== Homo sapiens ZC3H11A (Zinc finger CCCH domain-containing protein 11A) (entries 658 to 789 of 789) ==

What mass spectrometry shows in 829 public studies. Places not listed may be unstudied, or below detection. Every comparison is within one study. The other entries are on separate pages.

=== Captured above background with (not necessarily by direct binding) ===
  TurboID-Δ133p53α pull-down vs TurboID alone [streptavidin pull-downs from human U2OS Flp-In T-REx cells expressing TurboID fusions, induced with tetracycline for 24 h]: 5.1x (n=3)
  TurboID-Δ133p53β pull-down vs TurboID alone [streptavidin pull-downs from human U2OS Flp-In T-REx cells expressing TurboID fusions, induced with tetracycline for 24 h]: 3.9x (n=3)
  TurboID-Δ40p53α pull-down vs TurboID alone [streptavidin pull-downs from human U2OS Flp-In T-REx cells expressing TurboID fusions, induced with tetracycline for 24 h]: 6.3x (n=3)
  SUMO2/3 pull-down vs IgG control pull-down, vehicle-treated [RIME chromatin pull-downs from human VCaP cells]: quantified only in SUMO DMSO vehicle (n=3)

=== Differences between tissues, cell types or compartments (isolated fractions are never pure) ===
  cancer-associated fibroblasts vs cancer cell lines [Homo sapiens]: 2.3x lower (n=3)
  nucleus vs cytosol, resting cells [Homo sapiens CD4+ T cells]: 9.5x higher (n=3)
  nucleus vs cytoplasm in mock-infected cells [Homo sapiens cultured cells]: 43x higher (n=4)
  fibroblasts vs iPSCs [Homo sapiens]: 1.8x lower (n=3)
  foreskin fibroblasts vs H9 embryonic stem cells [Homo sapiens]: 1.7x lower (n=3)
  foreskin fibroblasts vs HS980 embryonic stem cells [Homo sapiens]: 1.5x lower (n=3)
  nuclear vs cytoplasmic fraction, mock-infected [Homo sapiens foreskin fibroblasts]: quantified only in Nucleus mock (n=3)
  nuclear fraction vs cytoplasmic fraction [Homo sapiens HEK293F cells]: 26x higher (n=4)
  microsomes vs cell lysate [human HEK293T cells expressing cleavable epitope-tagged SEC61b]: 1.7x higher (n=3)
  HT-29 cells vs iPSCs [Homo sapiens]: 1.3x higher (n=3)
  HUVECs vs iPSCs [Homo sapiens]: 3.2x lower (n=3)
  neurites vs somata, wild-type ZNF804A [Homo sapiens iPSC-derived cortical neurons]: 3.6x lower (n=5)
  100,000 g pellet vs 10,000 g pellet [extracellular vesicles from conditioned medium of human Jurkat cells]: 2.3x lower (n=3)
  KURAMOCHI vs CAOV3 cells [Homo sapiens]: 1.7x higher (n=6)
  nucleus vs whole cell input [human neural stem cells]: 4x higher (n=4)
  nucleus vs cytosol [human neural stem cells]: 9.2x higher (n=4)
  SCC-25 cells vs HSC-6 cells [Homo sapiens]: 1.6x lower (n=3)

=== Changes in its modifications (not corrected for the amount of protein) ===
  K320 acetylation (O75152): HDAC3 knockout with catalytically inactive HDAC3 vs wild type [human HAP1 cells]: 1.4x higher (n=3)
  K387 acetylation (O75152): KANSL2 knockout vs wild type [human JJN3 multiple myeloma cells]: 1.8x lower (n=4)
  K518 acetylation (O75152): MS-275 (3 µM, 24 h) vs untreated [human HAP1 cells]: 1.6x lower (n=3)
  K553 acetylation (O75152): HDAC3 knockout with catalytically inactive HDAC3 vs wild type [human HAP1 cells]: 1.3x higher (n=3)
  K654 acetylation (O75152): HDAC3 knockout with catalytically inactive HDAC3 vs wild type [human HAP1 cells]: 1.4x higher (n=3)
  S108 phosphorylation (O75152): SARS-CoV-2 infection (24 h) vs mock [human A549-ACE2 cells]: 3.1x higher (n=3)
  S108 phosphorylation (O75152): orthochromatic stage vs polychromatophilic stage [FACS-sorted erythroid cells from in vitro differentiation of human CD34+ hematopoietic stem and progenitor cells]: 2.4x higher (n=4)
  S108 phosphorylation (O75152): MRTX1257 (72 h) vs DMSO [human NCI-H358 lung cancer cells]: 1.3x lower (n=4)
  S108 phosphorylation (O75152): Salmonella infection (30 min) vs uninfected [human HCT116 cells]: 1.6x higher (n=3)
  S108 phosphorylation (O75152): Salmonella infection (2 h) vs uninfected [human HCT116 cells]: 2x higher (n=3)
  S108 phosphorylation (O75152): cardiac progenitor cell EVs (30 min) vs PBS [human HMEC-1 microvascular endothelial cells]: 1.6x higher (n=3)
  S108 phosphorylation (O75152): activation for 18 h vs unstimulated [human Jurkat T cells]: 1.7x higher (n=3)
  S108 phosphorylation (O75152): cisplatin for 24 h vs untreated, V5-CT45 cells [human OVCAR5 ovarian cancer cells]: 2.2x lower (n=4)
  S108 phosphorylation (O75152): USP7 inhibitor (2 h) vs untreated [human retinal pigment epithelial cells]: 2.1x higher (n=3)
  S108 phosphorylation (O75152): USP7 inhibitor (4 h) vs untreated [human retinal pigment epithelial cells]: 2.4x higher (n=2)
  S108 phosphorylation (O75152): okadaic acid vs untreated [human retinal pigment epithelial cells]: 1.5x higher (n=3)
  S108 phosphorylation (O75152): DYRK1B-SFB overexpression (doxycycline, 36 h) vs DYRK1B control line [human RPE1 epithelial cells]: 1.7x lower (n=2)
  S108 phosphorylation (O75152): hypoxia and glucose deprivation vs normoxia and glucose-replete [human T24 bladder cancer cells]: 2.6x higher (n=3)
  S108 phosphorylation (O75152): lipid-tethered Siglec-9 glycopolypeptide vs vehicle, both with LPS for 5 min [CMAS knockout THP-1 macrophages stimulated with LPS]: 1.9x higher (n=3)
  S119 phosphorylation (O75152): vvDD-IL2 vaccinia virus infection vs mock [human PANC-1 pancreatic carcinoma cells]: 2x higher (n=4)
  S132 phosphorylation (O75152): vincristine vs untreated [human BE(2)-C MYCN-amplified neuroblastoma cells]: 2.5x higher (n=3)
  S132 phosphorylation (O75152): 30 min anti-IgM stimulation vs unstimulated, both with DMSO solvent [human BL-2 Burkitt lymphoma cells]: 1.4x lower (n=2)
  S132 phosphorylation (O75152): Salmonella infection (30 min) vs uninfected [human HCT116 cells]: 1.5x lower (n=3)
  S132 phosphorylation (O75152): Salmonella infection (2 h) vs uninfected [human HCT116 cells]: 1.7x lower (n=3)
  S132 phosphorylation (O75152): cardiac progenitor cell EVs (30 min) vs PBS [human HMEC-1 microvascular endothelial cells]: 1.9x higher (n=3)
  S132 phosphorylation (O75152): calcium ionophore-derived EVs (30 min) vs PBS [human HMEC-1 microvascular endothelial cells]: 1.8x higher (n=3)
  S132 phosphorylation (O75152): cisplatin for 24 h vs untreated, V5-CT45 cells [human OVCAR5 ovarian cancer cells]: 1.6x lower (n=4)
  S132 phosphorylation (O75152): LB-100 (4 µM, 12 h) vs untreated [human SW-480 colorectal adenocarcinoma cells]: 1.5x higher (n=4)
  S171 phosphorylation (O75152): LB-100 (4 µM, 12 h) vs untreated [human SW-480 colorectal adenocarcinoma cells]: 2.3x lower (n=4)
  S290 phosphorylation (O75152): 30 min anti-IgM stimulation vs unstimulated, both with DMSO solvent [human BL-2 Burkitt lymphoma cells]: 3x higher (n=2)
  S290 phosphorylation (O75152): 10% serum (10 min) vs untreated [human BT-474 cells]: 8.4x higher (n=4)
  S290 phosphorylation (O75152): 10% serum (10 min) vs untreated [human cardiac myocytes (HCM) in culture]: 19x higher (n=4)
  S290 phosphorylation (O75152): 10% serum (10 min) vs untreated [human DLD-1 cells]: 13x higher (n=4)
  S290 phosphorylation (O75152): 10% serum (10 min) vs untreated [human HaCaT cells]: 14x higher (n=4)
  S290 phosphorylation (O75152): Salmonella infection (30 min) vs uninfected [human HCT116 cells]: 4.4x higher (n=3)
  S290 phosphorylation (O75152): Salmonella infection (2 h) vs uninfected [human HCT116 cells]: 1.5x higher (n=3)
  S290 phosphorylation (O75152): Salmonella infection for 2 h vs 30 min [human HCT116 cells]: 2.8x lower (n=3)
  S290 phosphorylation (O75152): glucagon vs vehicle [human hepatocellular carcinoma cells, phosphopeptide-enriched]: 13x higher (n=4)
  S290 phosphorylation (O75152): 10% serum (10 min) vs untreated [human HepG2 cells]: 3.1x higher (n=4)
  S290 phosphorylation (O75152): activation for 15 min vs unstimulated [human Jurkat T cells]: 4x higher (n=3)
  S290 phosphorylation (O75152): activation for 6 h vs unstimulated [human Jurkat T cells]: 1.8x higher (n=3)
  S290 phosphorylation (O75152): EGF 5 nM (10 min) vs unstimulated in LTED cells [human MCF7 breast cancer cells]: 13x higher (n=3)
  S290 phosphorylation (O75152): EGF 5 nM (10 min) vs unstimulated in TAMR cells [human MCF7 breast cancer cells]: 8.1x higher (n=3)
  S290 phosphorylation (O75152): 500 nM HSND80 (24 h) vs DMSO [human MDA-MB-231 breast cancer cells]: 2.2x higher (n=4)
  S290 phosphorylation (O75152): 10% serum (10 min) vs untreated [human MIA PaCa-2 cells]: 3.4x higher (n=4)
  S290 phosphorylation (O75152): 10% serum (10 min) vs untreated [human ML-1 cells]: 4.3x higher (n=4)
  S290 phosphorylation (O75152): z-VAD-FMK added to carfilzomib vs carfilzomib alone [human MM.1S multiple myeloma cells]: 1.8x higher (n=3)
  S290 phosphorylation (O75152): cisplatin for 24 h vs untreated, V5 control cells [human OVCAR5 ovarian cancer cells]: 2.3x lower (n=4)
  S290 phosphorylation (O75152): cisplatin for 24 h vs untreated, V5-CT45 cells [human OVCAR5 ovarian cancer cells]: 2.3x lower (n=4)
  S290 phosphorylation (O75152): vvDD-IL2 vaccinia virus infection vs mock [human PANC-1 pancreatic carcinoma cells]: 2.8x higher (n=4)
  S290 phosphorylation (O75152): 2 µM rosiglitazone vs solvent control [differentiated human SGBS adipocytes at day 12]: 2.7x higher (n=4)
  S290 phosphorylation (O75152): additional 10% serum (10 min) vs untreated [human SU-DHL-4 cells]: 2x higher (n=4)
  S290 phosphorylation (O75152): LB-100 (4 µM, 12 h) vs untreated [human SW-480 colorectal adenocarcinoma cells]: 2.9x higher (n=4)
  S290 phosphorylation (O75152): lipid-tethered Siglec-9 glycopolypeptide vs vehicle, both with LPS for 5 min [CMAS knockout THP-1 macrophages stimulated with LPS]: 2.8x higher (n=3)
  S290 phosphorylation (O75152): trametinib (1 µM, 2 h) vs DMSO [human WM239a melanoma cells stably expressing BRAF V600E]: 3.8x lower (n=4)
  S295 phosphorylation (O75152): 30 min anti-IgM stimulation vs unstimulated, both with DMSO solvent [human BL-2 Burkitt lymphoma cells]: 3x higher (n=2)
  S495 phosphorylation (O75152): cisplatin for 24 h vs untreated, V5-CT45 cells [human OVCAR5 ovarian cancer cells]: 3.7x higher (n=4)
  S495 phosphorylation (O75152): 10 µM ALGERNON (72 h) vs untreated [human U251 glioblastoma cells]: 2x higher (n=4)
  S758 phosphorylation (O75152): 30 min anti-IgM stimulation vs unstimulated, both with DMSO solvent [human BL-2 Burkitt lymphoma cells]: 1.4x higher (n=2)
  S758 phosphorylation (O75152): 10% serum (10 min) vs untreated [human BT-474 cells]: 3x higher (n=4)
  S758 phosphorylation (O75152): bFGF (50 ng/ml, 5 min) vs PBS, both with DMSO pretreatment [human D425 medulloblastoma cells]: 1.5x higher (n=3)
  S758 phosphorylation (O75152): bFGF (50 ng/ml, 5 min) vs PBS, both with Prostetin pretreatment [human D425 medulloblastoma cells]: 1.6x higher (n=3)
  S758 phosphorylation (O75152): 10% serum (10 min) vs untreated [human DLD-1 cells]: 3.2x higher (n=4)
  S758 phosphorylation (O75152): 10% serum (10 min) vs untreated [human HaCaT cells]: 5.8x higher (n=4)
  S758 phosphorylation (O75152): Salmonella infection (30 min) vs uninfected [human HCT116 cells]: 1.7x higher (n=3)
  S758 phosphorylation (O75152): Salmonella infection (2 h) vs uninfected [human HCT116 cells]: 1.7x higher (n=3)
  S758 phosphorylation (O75152): 10% serum (10 min) vs untreated [human HepG2 cells]: 2.7x higher (n=4)
  S758 phosphorylation (O75152): activation for 15 min vs unstimulated [human Jurkat T cells]: 1.7x higher (n=3)
  S758 phosphorylation (O75152): FGF4 (1 h) vs untreated [human MCF-7 breast cancer cells]: 7.5x higher (n=3)
  S758 phosphorylation (O75152): 10% serum (10 min) vs untreated [human MIA PaCa-2 cells]: 1.8x higher (n=4)
  S758 phosphorylation (O75152): 10% serum (10 min) vs untreated [human ML-1 cells]: 2.2x higher (n=4)
  S758 phosphorylation (O75152): cisplatin for 24 h vs untreated, V5 control cells [human OVCAR5 ovarian cancer cells]: 4.6x higher (n=4)
  S758 phosphorylation (O75152): vvDD-IL2 vaccinia virus infection vs mock [human PANC-1 pancreatic carcinoma cells]: 1.7x higher (n=4)
  S758 phosphorylation (O75152): LY2874455 (100 nM) vs FGF1 (100 ng/ml) [human RMS559 rhabdomyosarcoma cells (FGFR4 V550L)]: 18x lower (n=3)
  S758 phosphorylation (O75152): 10 µM ALGERNON (72 h) vs untreated [human U251 glioblastoma cells]: 2.1x higher (n=4)
  S759 phosphorylation (O75152): 30 min anti-IgM stimulation vs unstimulated, both with DMSO solvent [human BL-2 Burkitt lymphoma cells]: 2x higher (n=2)
  S759 phosphorylation (O75152): 10% serum (10 min) vs untreated [human cardiac myocytes (HCM) in culture]: 19x higher (n=4)
  S759 phosphorylation (O75152): 10% serum (10 min) vs untreated [human DLD-1 cells]: 82x higher (n=4)
  S759 phosphorylation (O75152): 10% serum (10 min) vs untreated [human HaCaT cells]: 95x higher (n=4)
  S759 phosphorylation (O75152): activation for 15 min vs unstimulated [human Jurkat T cells]: 5.1x higher (n=3)
  S759 phosphorylation (O75152): 10% serum (10 min) vs untreated [human ML-1 cells]: 93x higher (n=4)
  S759 phosphorylation (O75152): cisplatin for 24 h vs untreated, V5-CT45 cells [human OVCAR5 ovarian cancer cells]: 3.5x higher (n=4)
  S759 phosphorylation (O75152): vvDD-IL2 vaccinia virus infection vs mock [human PANC-1 pancreatic carcinoma cells]: 1.7x higher (n=4)
  S761 phosphorylation (O75152): 30 min anti-IgM stimulation vs unstimulated, both with DMSO solvent [human BL-2 Burkitt lymphoma cells]: 1.7x higher (n=2)
  S761 phosphorylation (O75152): 10% serum (10 min) vs untreated [human BT-474 cells]: 5.1x higher (n=4)
  S761 phosphorylation (O75152): 10% serum (10 min) vs untreated [human cardiac myocytes (HCM) in culture]: 120x higher (n=4)
  S761 phosphorylation (O75152): 10% serum (10 min) vs untreated [human DLD-1 cells]: 3.4x higher (n=4)
  S761 phosphorylation (O75152): 10% serum (10 min) vs untreated [human HaCaT cells]: 52x higher (n=4)
  S761 phosphorylation (O75152): Salmonella infection (30 min) vs uninfected [human HCT116 cells]: 2.1x higher (n=3)
  S761 phosphorylation (O75152): Salmonella infection (2 h) vs uninfected [human HCT116 cells]: 1.8x higher (n=3)
  S761 phosphorylation (O75152): 10% serum (10 min) vs untreated [human MIA PaCa-2 cells]: 2.2x higher (n=4)
  S761 phosphorylation (O75152): 10% serum (10 min) vs untreated [human ML-1 cells]: 2x higher (n=4)
  S761 phosphorylation (O75152): cisplatin for 24 h vs untreated, V5 control cells [human OVCAR5 ovarian cancer cells]: 9.5x higher (n=4)
  S761 phosphorylation (O75152): vvDD-IL2 vaccinia virus infection vs mock [human PANC-1 pancreatic carcinoma cells]: 1.8x higher (n=4)
  S761 phosphorylation (O75152): additional 10% serum (10 min) vs untreated [human SU-DHL-4 cells]: 2.7x higher (n=4)
  S781 phosphorylation (O75152): 30 min anti-IgM stimulation vs unstimulated, both with DMSO solvent [human BL-2 Burkitt lymphoma cells]: 1.5x lower (n=2)
  T185 phosphorylation (O75152): 30 min anti-IgM stimulation vs unstimulated, both with DMSO solvent [human BL-2 Burkitt lymphoma cells]: 1.5x lower (n=2)
  T321 phosphorylation (O75152): 30 min anti-IgM stimulation vs unstimulated, both with DMSO solvent [human BL-2 Burkitt lymphoma cells]: 2x lower (n=2)
  T321 phosphorylation (O75152): 10% serum (10 min) vs untreated [human HaCaT cells]: 1.9x lower (n=4)
  T321 phosphorylation (O75152): cardiac progenitor cell EVs (30 min) vs PBS [human HMEC-1 microvascular endothelial cells]: 2x higher (n=3)
  T321 phosphorylation (O75152): activation for 6 h vs unstimulated [human Jurkat T cells]: 1.6x lower (n=3)
  T321 phosphorylation (O75152): MRTX1257 (24 h) vs DMSO [human MIA PaCa-2 pancreatic cancer cells]: 2.7x lower (n=4)
  T321 phosphorylation (O75152): 10% serum (10 min) vs untreated [human MIA PaCa-2 cells]: 3.6x lower (n=4)
  T321 phosphorylation (O75152): copanlisib plus subasumstat (24 h) vs vehicle control (24 h) [human pancreatic ductal adenocarcinoma cells]: 2.1x lower (n=3)
  T321 phosphorylation (O75152): MRTX1257 (24 h) vs DMSO [human SW837 colorectal cancer cells]: 1.8x lower (n=4)
  T321 phosphorylation (O75152): ionizing irradiation vs untreated, RNA-Bee lysis [human U2OS osteosarcoma cells]: 1.6x lower (n=3)
  T579 phosphorylation (O75152): 30 min anti-IgM stimulation vs unstimulated, both with DMSO solvent [human BL-2 Burkitt lymphoma cells]: 3.1x lower (n=2)
  T579 phosphorylation (O75152): LB-100 (4 µM, 12 h) vs untreated [human SW-480 colorectal adenocarcinoma cells]: 1.9x higher (n=4)
  T762 phosphorylation (O75152): 10% serum (10 min) vs untreated [human BT-474 cells]: 8.5x higher (n=4)
  T762 phosphorylation (O75152): activation for 15 min vs unstimulated [human Jurkat T cells]: 2.4x higher (n=3)
  T762 phosphorylation (O75152): vvDD-IL2 vaccinia virus infection vs mock [human PANC-1 pancreatic carcinoma cells]: 1.6x higher (n=4)